== Glucocorticoid receptor chromatin immunoprecipitation against IgG in liver of mice on a low-fat diet ==

Livers from mice fed a low-fat diet were crosslinked with formaldehyde, and the sheared chromatin was immunoprecipitated with an antibody against the glucocorticoid receptor (GR, encoded by Nr3c1) or with control rabbit IgG. GR is a ligand-activated nuclear receptor that binds DNA and recruits coregulators to control metabolic and circadian genes in the liver. Proteins enriched over the IgG control are candidates for GR's partners on chromatin.

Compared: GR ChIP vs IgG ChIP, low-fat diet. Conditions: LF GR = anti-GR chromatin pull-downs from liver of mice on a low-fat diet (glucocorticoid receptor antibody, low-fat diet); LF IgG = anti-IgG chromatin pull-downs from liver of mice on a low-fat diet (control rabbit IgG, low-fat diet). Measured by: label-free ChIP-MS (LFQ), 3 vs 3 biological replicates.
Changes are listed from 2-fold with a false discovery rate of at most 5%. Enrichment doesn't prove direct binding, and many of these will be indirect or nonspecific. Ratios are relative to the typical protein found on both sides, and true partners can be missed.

Of 540 proteins compared, 101 were enriched.

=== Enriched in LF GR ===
gene	protein_id	description	factor	q
Rai14	Q9EP71	Ankycorbin	190×	0.001
Vcp	Q01853	Transitional endoplasmic reticulum ATPase	100×	0.0001
Cald1	Q8VCQ8	Caldesmon 1	53×	0.002
Ctnna1	P26231	Catenin alpha-1	36×	0.03
Hsp90aa1	P07901	Heat shock protein HSP 90-alpha	34×	0.02
Sorbs2	Q3UTJ2	Sorbin and SH3 domain-containing protein 2	28×	0.0007
Ncoa5	Q91W39	Nuclear receptor coactivator 5	23×	0.001
Ctnnb1	Q02248	Catenin beta-1	21×	0.002
Srsf1	Q6PDM2	Serine/arginine-rich splicing factor 1	17×	0.002
Smc3	Q9CW03	Structural maintenance of chromosomes protein 3	17×	0.004
Aldh1l1	Q8R0Y6	Cytosolic 10-formyltetrahydrofolate dehydrogenase	16×	0.0007
Trim28	Q62318	Transcription intermediary factor 1-beta	15×	0.01
Arglu1	Q3UL36	Arginine and glutamate-rich protein 1	13×	0.003
Plec	Q9QXS1	Plectin	10×	0.0004
Srsf10	Q9R0U0	Serine/arginine-rich splicing factor 10	9.7×	0.003
Afdn	Q9QZQ1	Afadin	9.4×	0.04
Numa1	E9Q7G0	Nuclear mitotic apparatus protein 1	8.7×	0.002
Hsp90ab1	P11499	Heat shock protein HSP 90-beta	8×	0.03
Echs1	Q8BH95	Enoyl-CoA hydratase, mitochondrial	7.8×	0.0007
Tra2b	P62996	Transformer-2 protein homolog beta	7.6×	0.002
Purb	O35295	Transcriptional regulator protein Pur-beta	7.2×	0.009
Actn1	Q7TPR4	Alpha-actinin-1	7.2×	0.02
Nxf1	Q99JX7	Nuclear RNA export factor 1	6.3×	0.002
Smc1a	Q9CU62	Structural maintenance of chromosomes protein 1A	5.8×	0.02
Pdlim5	Q8CI51	PDZ and LIM domain protein 5	5.5×	0.02
Srsf7	Q8BL97	Serine/arginine-rich splicing factor 7	4.8×	0.001
Actn4	P57780	Alpha-actinin-4	4.4×	0.003
Snw1	Q9CSN1	SNW domain-containing protein 1	4.3×	0.03
Esd	Q9R0P3	S-formylglutathione hydrolase	4.1×	0.001
Rnh1	Q91VI7	Ribonuclease inhibitor	4.1×	0.02
Srrt	Q99MR6	Serrate RNA effector molecule homolog	3.7×	0.03
Tpr	F6ZDS4	Nucleoprotein TPR	3.7×	0.03
Srsf4	Q8VE97	Serine/arginine-rich splicing factor 4	3.5×	0.02
Hspd1	P63038	60 kDa heat shock protein, mitochondrial	3.4×	0.002
Luc7l2	Q7TNC4	Putative RNA-binding protein Luc7-like 2	3.4×	0.02
Rbmxl1	Q91VM5	RNA binding motif protein, X-linked-like-1	3.3×	0.002
Srsf3	P84104	Serine/arginine-rich splicing factor 3	3.1×	0.002
Hspg2	Q05793	Basement membrane-specific heparan sulfate proteoglycan core protein	3×	0.006
Snrnp70	Q62376	U1 small nuclear ribonucleoprotein 70 kDa	3×	0.01
Hspa8	P63017	Heat shock cognate 71 kDa protein	2.7×	0.004
Srsf2	Q62093	Serine/arginine-rich splicing factor 2	2.6×	0.03
Myh9	Q8VDD5	Myosin-9	2.6×	0.004
Septin7	O55131	Septin-7	2.6×	0.04
Hba	P01942	Hemoglobin subunit alpha	2.5×	0.03
U2af1/U2af1l4	Q9D883	Splicing factor U2AF 35 kDa subunit	2.3×	0.02
Mat1a	Q91X83	S-adenosylmethionine synthase isoform type-1	2.3×	0.03
Eftud2	O08810	116 kDa U5 small nuclear ribonucleoprotein component	2.3×	0.05
Hspa9	P38647	Stress-70 protein, mitochondrial	2.2×	0.005
Apoa1	Q00623	Apolipoprotein A-I	2.2×	0.03

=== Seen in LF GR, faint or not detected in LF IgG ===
gene	accession	name	replicates_detected
Nr3c1	P06537	Glucocorticoid receptor	3/3
Farsb	Q9WUA2	Phenylalanine--tRNA ligase beta subunit	3/3
Septin4	P28661	Septin-4	3/3
Fkbp5	Q64378	Peptidyl-prolyl cis-trans isomerase FKBP5	3/3
Safb2	Q80YR5	Scaffold attachment factor B2	3/3
Znf638	Q61464	Zinc finger protein 638	3/3
Safb	D3YXK2	Scaffold attachment factor B1	3/3
Ranbp2	Q9ERU9	E3 SUMO-protein ligase RanBP2	3/3
Plekha5	E9Q6H8	Pleckstrin homology domain containing, family A member 5	3/3
Sin3a	Q60520	Paired amphipathic helix protein Sin3a	3/3
C4b	P01029	Complement C4-B	3/3
Hbb-y	P02104	Hemoglobin subunit epsilon-Y2	3/3
Farsa	Q8C0C7	Phenylalanine--tRNA ligase alpha subunit	3/3
Hgs	Q99LI8	Hepatocyte growth factor-regulated tyrosine kinase substrate	3/3
Plekha7	Q3UIL6	Pleckstrin homology domain-containing family A member 7	3/3
Polr2a	P08775	DNA-directed RNA polymerase II subunit RPB1	3/3
Rxra	P28700	Retinoic acid receptor RXR-alpha	3/3
C1ra/C1rb	Q8CG16	Complement C1r-A subcomponent	3/3
Rcbtb2	Q99LJ7	RCC1 and BTB domain-containing protein 2	3/3
Vtn	P29788	Vitronectin	3/3
Gne	Q91WG8	Bifunctional UDP-N-acetylglucosamine 2-epimerase/N-acetylmannosamine kinase	3/3
Ruvbl1	P60122	RuvB-like 1	3/3
Sumo3	Q9Z172	Small ubiquitin-related modifier 3	3/3
Cpsf6	Q6NVF9	Cleavage and polyadenylation specificity factor subunit 6	3/3
Smarcc2	Q6PDG5	SWI/SNF complex subunit SMARCC2	3/3
Mprip	P97434	Myosin phosphatase Rho-interacting protein	3/3
Dnaja1	P63037	DnaJ homolog subfamily A member 1	3/3
Srsf5	O35326	Serine/arginine-rich splicing factor 5	3/3
Plekha6	Q7TQG1	Pleckstrin homology domain-containing family A member 6	3/3
Baiap2	Q8BKX1	BAR/IMD domain-containing adapter protein 2	3/3
Zcchc8	Q9CYA6	Zinc finger CCHC domain-containing protein 8	3/3
Skt	A2AQ25	Sickle tail protein	3/3
Ruvbl2	Q9WTM5	RuvB-like 2	3/3
Myh11	O08638	Myosin-11	3/3
Triobp	Q99KW3	TRIO and F-actin-binding protein	3/3
Mtrex	Q9CZU3	Exosome RNA helicase MTR4	3/3
Srsf6	Q3TWW8	Serine/arginine-rich splicing factor 6	3/3
Stip1	Q60864	Stress-induced-phosphoprotein 1	3/3
Tnip1	Q9WUU8	TNFAIP3-interacting protein 1	3/3
Itih2	Q61703	Inter-alpha-trypsin inhibitor heavy chain H2	3/3
Tjap1	Q9DCD5	Tight junction-associated protein 1	3/3
Smu1	Q3UKJ7	WD40 repeat-containing protein SMU1	3/3
Pkp4	Q68FH0	Plakophilin-4	3/3
Rbm15	Q0VBL3	RNA-binding protein 15	3/3
Ell	O08856	RNA polymerase II elongation factor ELL	3/3
Pzp	Q61838	Pregnancy zone protein	3/3
Nr3c2	A3KN90	Mineralocorticoid receptor	3/3
Nfix	P70257	Nuclear factor 1 X-type	3/3
Rap1b/Rap1a	Q99JI6	Ras-related protein Rap-1b	3/3
Pcbp2	Q61990	Poly(rC)-binding protein 2	3/3
Srsf9	Q9D0B0	Serine/arginine-rich splicing factor 9	3/3
Recql	Q9Z129	ATP-dependent DNA helicase Q1	3/3

The bait itself is detected only in the GR pull-downs, and its chaperones HSP90 and FKBP5 and the coregulators NCOA5, TRIM28, SIN3A and the SWI/SNF subunit SMARCC2 are enriched. Cohesin subunits SMC1A and SMC3 and several SR splicing factors are also enriched. Crosslinking captures indirect neighbours as well as direct partners, so abundant cytoskeletal and junction proteins such as catenins, afadin and caldesmon may reflect carry-over rather than GR binding.